Candida albicans GPX2, Glutathione peroxidase

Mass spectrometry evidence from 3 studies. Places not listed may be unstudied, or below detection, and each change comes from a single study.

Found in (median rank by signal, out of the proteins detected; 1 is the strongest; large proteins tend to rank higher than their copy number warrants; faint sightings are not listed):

* bone marrow-derived macrophages (Mus musculus with Candida albicans) — no. 1200 of 9300 (1 study)
* cultured cells — no. 2000 of 3800 (2 studies, 1700 to 2400)

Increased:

* YNB-NAG vs YNB minimal medium — Candida albicans SC5314 cells — 4.7x (n=4)
* Lee medium vs YNB minimal medium — Candida albicans SC5314 cells — 5.7x (n=4)
* Spider medium vs YNB minimal medium — Candida albicans SC5314 cells — 2.9x (n=4)

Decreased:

* 60 min copper stress vs before copper, wild type — Candida albicans cells — 2.3x (n=2)